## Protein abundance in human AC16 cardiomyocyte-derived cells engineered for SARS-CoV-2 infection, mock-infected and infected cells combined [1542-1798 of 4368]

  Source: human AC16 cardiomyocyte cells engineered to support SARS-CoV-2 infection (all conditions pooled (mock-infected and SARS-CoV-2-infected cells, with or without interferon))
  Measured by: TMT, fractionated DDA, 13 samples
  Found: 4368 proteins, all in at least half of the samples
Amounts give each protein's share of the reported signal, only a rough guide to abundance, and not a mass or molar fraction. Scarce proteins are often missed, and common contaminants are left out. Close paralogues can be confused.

rank	gene	accession	protein_name	share (%)
1542	SUMO1	P63165	Small ubiquitin-related modifier 1	0.013
1543	AAK1	Q6ZSR9	Uncharacterized protein FLJ45252	0.013
1544	NXF1	Q9UBU9	Nuclear RNA export factor 1	0.013
1545	HK2	P52789	Hexokinase-2	0.013
1546	RRAS2	P62070	Ras-related protein R-Ras2	0.013
1547	MECP2	P51608	Methyl-CpG-binding protein 2	0.013
1548	ZNF207	O43670	BUB3-interacting and GLEBS motif-containing protein ZNF207	0.013
1549	ZC3H14	Q6PJT7	Zinc finger CCCH domain-containing protein 14	0.013
1550	WDR43	Q15061	WD repeat-containing protein 43	0.013
1551	PIH1D1	Q9NWS0	PIH1 domain-containing protein 1	0.013
1552	HLA-B	P01889	HLA class I histocompatibility antigen, B alpha chain	0.013
1553	OAT	P04181	Ornithine aminotransferase, mitochondrial	0.013
1554	ADSL	P30566	Adenylosuccinate lyase	0.013
1555	WDR46	O15213	WD repeat-containing protein 46	0.013
1556	TIGAR	Q9NQ88	Fructose-2,6-bisphosphatase TIGAR	0.013
1557	SRPRA	P08240	Signal recognition particle receptor subunit alpha	0.013
1558	MTHFD2	P13995	Bifunctional methylenetetrahydrofolate dehydrogenase/cyclohydrolase, mitochondrial	0.013
1559	TOMM40	O96008	Mitochondrial import receptor subunit TOM40 homolog	0.013
1560	FKBP11	Q9NYL4	Peptidyl-prolyl cis-trans isomerase FKBP11	0.013
1561	MAP2K2	P36507	Dual specificity mitogen-activated protein kinase kinase 2	0.013
1562	RAB35	Q15286	Ras-related protein Rab-35	0.013
1563	SUN2	Q9UH99	SUN domain-containing protein 2	0.013
1564	ATL3	Q6DD88	Atlastin-3	0.013
1565	PPME1	Q9Y570	Protein phosphatase methylesterase 1	0.013
1566	TECR	Q9NZ01	Very-long-chain enoyl-CoA reductase	0.013
1567	BCAT1	P54687	Branched-chain-amino-acid aminotransferase, cytosolic	0.013
1568	CARHSP1	Q9Y2V2	Calcium-regulated heat-stable protein 1	0.013
1569	SRSF10/SRSF12	O75494	Serine/arginine-rich splicing factor 10	0.013
1570	TRIP12	Q14669	E3 ubiquitin-protein ligase TRIP12	0.013
1571	PIN4	Q9Y237	Peptidyl-prolyl cis-trans isomerase NIMA-interacting 4	0.013
1572	XRCC1	P18887	DNA repair protein XRCC1	0.013
1573	H1-10	Q92522	Histone H1.10	0.013
1574	SP100	P23497	Nuclear autoantigen Sp-100	0.013
1575	SEC13	P55735	Protein SEC13 homolog	0.013
1576	PRP4K	Q13523	Serine/threonine-protein kinase PRP4 homolog	0.013
1577	GNL2	Q13823	Nucleolar GTP-binding protein 2	0.013
1578	TUBA4A	P68366	Tubulin alpha-4A chain	0.013
1579	SRI	P30626	Sorcin	0.013
1580	SCRIB	Q14160	Protein scribble homolog	0.013
1581	SEC24C	P53992	Protein transport protein Sec24C	0.013
1582	PSMD8	P48556	26S proteasome non-ATPase regulatory subunit 8	0.013
1583	GMFB	P60983	Glia maturation factor beta	0.013
1584	SLC25A11	Q02978	Mitochondrial 2-oxoglutarate/malate carrier protein	0.013
1585	RRP1	P56182	Ribosomal RNA processing protein 1 homolog A	0.013
1586	NUP35	Q8NFH5	Nucleoporin NUP35	0.013
1587	KRT7	P08729	Keratin, type II cytoskeletal 7	0.013
1588	CPNE1	Q99829	Copine-1	0.013
1589	CHAMP1	Q96JM3	Chromosome alignment-maintaining phosphoprotein 1	0.013
1590	SETD7	Q8WTS6	Histone-lysine N-methyltransferase SETD7	0.013
1591	STOM	P27105	Stomatin	0.013
1592	PES1	O00541	Pescadillo homolog	0.012
1593	LCMT1	Q9UIC8	Leucine carboxyl methyltransferase 1	0.012
1594	MFAP1	P55081	Microfibrillar-associated protein 1	0.012
1595	CAVIN3	Q969G5	Caveolae-associated protein 3	0.012
1596	HCCS	P53701	Holocytochrome c-type synthase	0.012
1597	ZC3HAV1	Q7Z2W4	Zinc finger CCCH-type antiviral protein 1	0.012
1598	CIT	O14578	Citron Rho-interacting kinase	0.012
1599	CTSA	P10619	Lysosomal protective protein	0.012
1600	H2AC21	Q8IUE6	Histone H2A type 2-B	0.012
1601	HIP1	O00291	Huntingtin-interacting protein 1	0.012
1602	GINS4	Q9BRT9	DNA replication complex GINS protein SLD5	0.012
1603	ACSF2	Q96CM8	Medium-chain acyl-CoA ligase ACSF2, mitochondrial	0.012
1604	SCFD1	Q8WVM8	Sec1 family domain-containing protein 1	0.012
1605	HMBS	P08397	Porphobilinogen deaminase	0.012
1606	FAF2	Q96CS3	FAS-associated factor 2	0.012
1607	VPS29	Q9UBQ0	Vacuolar protein sorting-associated protein 29	0.012
1608	SMAD4	Q13485	Mothers against decapentaplegic homolog 4	0.012
1609	DECR1	Q16698	2,4-dienoyl-CoA reductase [(3E)-enoyl-CoA-producing], mitochondrial	0.012
1610	NT5E	P21589	5'-nucleotidase	0.012
1611	ZMPSTE24	O75844	CAAX prenyl protease 1 homolog	0.012
1612	STAT3	P40763	Signal transducer and activator of transcription 3	0.012
1613	PRKAR1A	P10644	cAMP-dependent protein kinase type I-alpha regulatory subunit	0.012
1614	TRAP1	Q12931	Heat shock protein 75 kDa, mitochondrial	0.012
1615	PLAA	Q9Y263	Phospholipase A-2-activating protein	0.012
1616	ATP5MK	Q96IX5	ATP synthase F(0) complex subunit k, mitochondrial	0.012
1617	PSMB6	P28072	Proteasome subunit beta type-6	0.012
1618	WASF2	Q9Y6W5	Actin-binding protein WASF2	0.012
1619	GAA	P10253	Lysosomal alpha-glucosidase	0.012
1620	COX6C	P09669	Cytochrome c oxidase subunit 6C	0.012
1621	OSTF1	Q92882	Osteoclast-stimulating factor 1	0.012
1622	ATP5PF	P18859	ATP synthase peripheral stalk subunit F6, mitochondrial	0.012
1623	SSU72	Q9NP77	RNA polymerase II subunit A C-terminal domain phosphatase SSU72	0.012
1624	PLCG1	P19174	1-phosphatidylinositol 4,5-bisphosphate phosphodiesterase gamma-1	0.012
1625	GSTM3	P21266	Glutathione S-transferase Mu 3	0.012
1626	GORASP2	Q9H8Y8	Golgi reassembly-stacking protein 2	0.012
1627	HAT1	O14929	Histone acetyltransferase type B catalytic subunit	0.012
1628	SF3B6	Q9Y3B4	Splicing factor 3B subunit 6	0.012
1629	LGALS3	P17931	Galectin-3	0.012
1630	DYNLRB1/DYNLRB2	Q9NP97	Dynein light chain roadblock-type 1	0.012
1631	SEC23IP	Q9Y6Y8	SEC23-interacting protein	0.012
1632	SERPINB8	P50452	Serpin B8	0.012
1633	FKBP2	P26885	Peptidyl-prolyl cis-trans isomerase FKBP2	0.012
1634	CUL3	Q13618	Cullin-3	0.012
1635	GATAD2A	Q86YP4	Transcriptional repressor p66-alpha	0.012
1636	MAPK4	P31152	Mitogen-activated protein kinase 4	0.012
1637	RMDN1	Q96DB5	Regulator of microtubule dynamics protein 1	0.012
1638	TBC1D2	Q9BYX2	TBC1 domain family member 2A	0.012
1639	EPS8	Q12929	Epidermal growth factor receptor kinase substrate 8	0.012
1640	NDRG3	Q9UGV2	Protein NDRG3	0.012
1641	METTL3	Q86U44	N(6)-adenosine-methyltransferase catalytic subunit METTL3	0.012
1642	RANBP9	Q96S59	Ran-binding protein 9	0.012
1643	ZCCHC8	Q6NZY4	Zinc finger CCHC domain-containing protein 8	0.012
1644	TMEM214	Q6NUQ4	Transmembrane protein 214	0.012
1645	DOCK7	Q96N67	Dedicator of cytokinesis protein 7	0.012
1646	CHERP	Q8IWX8	Calcium homeostasis endoplasmic reticulum protein	0.012
1647	FHL3	Q13643	Four and a half LIM domains protein 3	0.012
1648	POLR2C	P19387	DNA-directed RNA polymerase II subunit RPB3	0.012
1649	NAA10	P41227	N-alpha-acetyltransferase 10	0.012
1650	PLD3	Q8IV08	5'-3' exonuclease PLD3	0.012
1651	MRE11	P49959	Double-strand break repair protein MRE11	0.012
1652	IRGQ	Q8WZA9	Immunity-related GTPase family Q protein	0.012
1653	WASL	O00401	Actin nucleation-promoting factor WASL	0.012
1654	TCF25	Q9BQ70	Ribosome quality control complex subunit TCF25	0.012
1655	PAFAH1B2	P68402	Platelet-activating factor acetylhydrolase IB subunit alpha2	0.012
1656	CNOT1	A5YKK6	CCR4-NOT transcription complex subunit 1	0.012
1657	PMVK	Q15126	Phosphomevalonate kinase	0.012
1658	NCK1	P16333	SH2/SH3 adapter protein NCK1	0.012
1659	PPT1	P50897	Palmitoyl-protein thioesterase 1	0.012
1660	NLN	Q9BYT8	Neurolysin, mitochondrial	0.012
1661	RIC8A	Q9NPQ8	Chaperone Ric-8A	0.012
1662	ALDH1B1	P30837	Aldehyde dehydrogenase X, mitochondrial	0.012
1663	S100A6	P06703	Protein S100-A6	0.012
1664	SEPTIN10	Q9P0V9	Septin-10	0.012
1665	CLPX	O76031	ATP-dependent clpX-like chaperone, mitochondrial	0.012
1666	ACAA2	P42765	3-ketoacyl-CoA thiolase, mitochondrial	0.012
1667	GTPBP1	O00178	GTP-binding protein 1	0.012
1668	HACD3	Q9P035	Very-long-chain (3R)-3-hydroxyacyl-CoA dehydratase 3	0.012
1669	DIABLO	Q9NR28	Diablo IAP-binding mitochondrial protein	0.012
1670	CSTF3	Q12996	Cleavage stimulation factor subunit 3	0.012
1671	CSK	P41240	Tyrosine-protein kinase CSK	0.012
1672	NUSAP1	Q9BXS6	Nucleolar and spindle-associated protein 1	0.012
1673	CRAT	P43155	Carnitine O-acetyltransferase	0.012
1674	ZNF622	Q969S3	Cytoplasmic 60S subunit biogenesis factor ZNF622	0.012
1675	PUS7	Q96PZ0	Pseudouridylate synthase 7 homolog	0.012
1676	ADAM9	Q13443	Disintegrin and metalloproteinase domain-containing protein 9	0.012
1677	RRP1B	Q14684	Ribosomal RNA processing protein 1 homolog B	0.011
1678	PFDN4	Q9NQP4	Prefoldin subunit 4	0.011
1679	RO60	P10155	RNA-binding protein RO60	0.011
1680	NOL7	Q9UMY1	U3 small nucleolar RNA-associated protein NOL7	0.011
1681	TOMM22	Q9NS69	Mitochondrial import receptor subunit TOM22 homolog	0.011
1682	GPKOW	Q92917	G-patch domain and KOW motifs-containing protein	0.011
1683	UBXN4	Q92575	UBX domain-containing protein 4	0.011
1684	THOC6	Q86W42	THO complex subunit 6	0.011
1685	ELAC2	Q9BQ52	Zinc phosphodiesterase ELAC protein 2	0.011
1686	BICD2	Q8TD16	Protein bicaudal D homolog 2	0.011
1687	ATP6V1G1	O75348	V-type proton ATPase subunit G 1	0.011
1688	CFDP1	Q9UEE9	Craniofacial development protein 1	0.011
1689	NRDC	O43847	Nardilysin	0.011
1690	SNRPD1	P62314	Small nuclear ribonucleoprotein Sm D1	0.011
1691	STX5	Q13190	Syntaxin-5	0.011
1692	UHRF1	Q96T88	E3 ubiquitin-protein ligase UHRF1	0.011
1693	AARSD1	Q9BTE6	Alanyl-tRNA editing protein Aarsd1	0.011
1694	TRMT1	Q9NXH9	tRNA (guanine(26)-N(2))-dimethyltransferase	0.011
1695	SUGP2	Q8IX01	SURP and G-patch domain-containing protein 2	0.011
1696	PSMD10	O75832	26S proteasome non-ATPase regulatory subunit 10	0.011
1697	MRPL50	Q8N5N7	Large ribosomal subunit protein mL50	0.011
1698	CMTR1	Q8N1G2	Cap-specific mRNA (nucleoside-2'-O-)-methyltransferase 1	0.011
1699	MRPS23	Q9Y3D9	Small ribosomal subunit protein mS23	0.011
1700	ZC3H4	Q9UPT8	Zinc finger CCCH domain-containing protein 4	0.011
1701	NUP58	Q9BVL2	Nucleoporin p58/p45	0.011
1702	HBS1L	Q9Y450	HBS1-like protein	0.011
1703	WASH3P/WASH2P/WASH6P/…	C4AMC7	Putative WAS protein family homolog 3	0.011
1704	YAP1	P46937	Transcriptional coactivator YAP1	0.011
1705	NTMT1	Q9BV86	N-terminal Xaa-Pro-Lys N-methyltransferase 1	0.011
1706	NPC2	P61916	NPC intracellular cholesterol transporter 2	0.011
1707	VPS26A	O75436	Vacuolar protein sorting-associated protein 26A	0.011
1708	HDAC1	Q13547	Histone deacetylase 1	0.011
1709	ARID1A	O14497	AT-rich interactive domain-containing protein 1A	0.011
1710	GCLM	P48507	Glutamate--cysteine ligase regulatory subunit	0.011
1711	PAXX	Q9BUH6	Protein PAXX	0.011
1712	NCEH1	Q6PIU2	Neutral cholesterol ester hydrolase 1	0.011
1713	CPSF3	Q9UKF6	Cleavage and polyadenylation specificity factor subunit 3	0.011
1714	SRM	P19623	Spermidine synthase	0.011
1715	CRK	P46108	Adapter molecule crk	0.011
1716	TUBB2A/TUBB2B	Q13885	Tubulin beta-2A chain	0.011
1717	LARP4B	Q92615	La-related protein 4B	0.011
1718	RNF40	O75150	E3 ubiquitin-protein ligase BRE1B	0.011
1719	CCDC12	Q8WUD4	Coiled-coil domain-containing protein 12	0.011
1720	GATAD2B	Q8WXI9	Transcriptional repressor p66-beta	0.011
1721	NUCKS1	Q9H1E3	Nuclear ubiquitous casein and cyclin-dependent kinase substrate 1	0.011
1722	DNAJC2	Q99543	DnaJ homolog subfamily C member 2	0.011
1723	CKS2	P33552	Cyclin-dependent kinases regulatory subunit 2	0.011
1724	WDR70	Q9NW82	WD repeat-containing protein 70	0.011
1725	HMGN1	P05114	Non-histone chromosomal protein HMG-14	0.011
1726	MTDH	Q86UE4	Protein LYRIC	0.011
1727	UBR4	Q5T4S7	E3 ubiquitin-protein ligase UBR4	0.011
1728	CLPP	Q16740	ATP-dependent Clp protease proteolytic subunit, mitochondrial	0.011
1729	RPN2	P04844	Dolichyl-diphosphooligosaccharide--protein glycosyltransferase subunit 2	0.011
1730	SNRPG/SNRPGP15	P62308	Small nuclear ribonucleoprotein G	0.011
1731	HIBCH	Q6NVY1	3-hydroxyisobutyryl-CoA hydrolase, mitochondrial	0.011
1732	SNX9	Q9Y5X1	Sorting nexin-9	0.011
1733	SAFB2	Q14151	Scaffold attachment factor B2	0.011
1734	YES1	P07947	Tyrosine-protein kinase Yes	0.011
1735	UBE2D2/UBE2D3	P62837	Ubiquitin-conjugating enzyme E2 D2	0.011
1736	CHMP1B	Q7LBR1	Charged multivesicular body protein 1b	0.011
1737	ATP6V1C1	P21283	V-type proton ATPase subunit C 1	0.011
1738	PTGR1	Q14914	Prostaglandin reductase 1	0.011
1739	NOL10	Q9BSC4	Nucleolar protein 10	0.011
1740	CAVIN2	O95810	Caveolae-associated protein 2	0.011
1741	NDUFA8	P51970	NADH dehydrogenase [ubiquinone] 1 alpha subcomplex subunit 8	0.011
1742	GTF2B	Q00403	Transcription initiation factor IIB	0.011
1743	RPL37	P61927	Large ribosomal subunit protein eL37	0.011
1744	WNK1	Q9H4A3	Serine/threonine-protein kinase WNK1	0.011
1745	FIP1L1	Q6UN15	Pre-mRNA 3'-end-processing factor FIP1	0.011
1746	PWP1	Q13610	Periodic tryptophan protein 1 homolog	0.011
1747	RPAP3	Q9H6T3	RNA polymerase II-associated protein 3	0.011
1748	TRAF2	Q12933	TNF receptor-associated factor 2	0.011
1749	GATD3	P0DPI2	Glutamine amidotransferase-like class 1 domain-containing protein 3, mitochondrial	0.011
1750	ENY2	Q9NPA8	Transcription and mRNA export factor ENY2	0.011
1751	NHP2	Q9NX24	H/ACA ribonucleoprotein complex subunit 2	0.011
1752	PTBP3	O95758	Polypyrimidine tract-binding protein 3	0.011
1753	NFIC	P08651	Nuclear factor 1 C-type	0.011
1754	IDH3G	P51553	Isocitrate dehydrogenase [NAD] subunit gamma, mitochondrial	0.011
1755	TWF1	Q12792	Twinfilin-1	0.011
1756	EIF2B3	Q9NR50	Translation initiation factor eIF2B subunit gamma	0.011
1757	ARGLU1	Q9NWB6	Arginine and glutamate-rich protein 1	0.011
1758	LSM2	Q9Y333	U6 snRNA-associated Sm-like protein LSm2	0.011
1759	TACC1	O75410	Transforming acidic coiled-coil-containing protein 1	0.011
1760	TBL1XR1	Q9BZK7	F-box-like/WD repeat-containing protein TBL1XR1	0.011
1761	BCCIP	Q9P287	BRCA2 and CDKN1A-interacting protein	0.011
1762	PICALM	Q13492	Phosphatidylinositol-binding clathrin assembly protein	0.011
1763	PQBP1	O60828	Polyglutamine-binding protein 1	0.011
1764	NOC3L	Q8WTT2	Nucleolar complex protein 3 homolog	0.011
1765	CIP2A	Q8TCG1	Protein CIP2A	0.011
1766	DYNLL1	P63167	Dynein light chain 1, cytoplasmic	0.011
1767	PAWR	Q96IZ0	PRKC apoptosis WT1 regulator protein	0.011
1768	NEDD4L	Q96PU5	E3 ubiquitin-protein ligase NEDD4-like	0.011
1769	MYLK	Q15746	Myosin light chain kinase, smooth muscle	0.011
1770	NSDHL	Q15738	Sterol-4-alpha-carboxylate 3-dehydrogenase, decarboxylating	0.011
1771	UBE2S	Q16763	Ubiquitin-conjugating enzyme E2 S	0.011
1772	MCFD2	Q8NI22	Multiple coagulation factor deficiency protein 2	0.011
1773	CDKN2AIPNL	Q96HQ2	CDKN2AIP N-terminal-like protein	0.011
1774	HMOX1	P09601	Heme oxygenase 1	0.011
1775	GLTP	Q9NZD2	Glycolipid transfer protein	0.011
1776	PTMS	P20962	Parathymosin	0.011
1777	GNAI3	P08754	Guanine nucleotide-binding protein G(i) subunit alpha-3	0.011
1778	ATP5ME	P56385	ATP synthase F(0) complex subunit e, mitochondrial	0.011
1779	POP1	Q99575	Ribonucleases P/MRP protein subunit POP1	0.011
1780	COPS6	Q7L5N1	COP9 signalosome complex subunit 6	0.011
1781	HYPK	Q9NX55	Huntingtin-interacting protein K	0.011
1782	UBE2T	Q9NPD8	Ubiquitin-conjugating enzyme E2 T	0.011
1783	NDUFB10	O96000	NADH dehydrogenase [ubiquinone] 1 beta subcomplex subunit 10	0.011
1784	BMS1	Q14692	Ribosome biogenesis protein BMS1 homolog	0.011
1785	THOC2	Q8NI27	THO complex subunit 2	0.011
1786	FAF1	Q9UNN5	FAS-associated factor 1	0.011
1787	EIF4G3	O43432	Eukaryotic translation initiation factor 4 gamma 3	0.01
1788	BPNT2	Q9NX62	Golgi-resident adenosine 3',5'-bisphosphate 3'-phosphatase	0.01
1789	GINS3	Q9BRX5	DNA replication complex GINS protein PSF3	0.01
1790	PCM1	Q15154	Pericentriolar material 1 protein	0.01
1791	UBL5	Q9BZL1	Ubiquitin-like protein 5	0.01
1792	C11orf68	Q9H3H3	UPF0696 protein C11orf68	0.01
1793	EIF4E	P06730	Eukaryotic translation initiation factor 4E	0.01
1794	ATXN10	Q9UBB4	Ataxin-10	0.01
1795	DDX39A	O00148	ATP-dependent RNA helicase DDX39A	0.01
1796	EXOSC2	Q13868	Exosome complex component RRP4	0.01
1797	RTF2	Q9BY42	Replication termination factor 2	0.01
1798	LSM14A	Q8ND56	Protein LSM14 homolog A	0.01